**Cavia porcellus Rasip1, ras-interacting protein 1**

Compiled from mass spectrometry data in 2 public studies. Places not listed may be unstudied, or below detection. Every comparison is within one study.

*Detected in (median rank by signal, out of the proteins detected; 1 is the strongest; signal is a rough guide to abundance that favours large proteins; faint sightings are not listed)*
choroid [rank 1400 of 6700 (1 study)]

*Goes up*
left ventricle free wall of guinea pig hearts; aortic constriction plus isoproterenol heart failure vs sham control: 1.4x (n=4)

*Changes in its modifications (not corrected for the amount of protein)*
S322 phosphorylation (XP_003465488.1): left ventricle free wall of guinea pig hearts; aortic constriction plus isoproterenol heart failure vs sham control: 1.6x lower (n=4)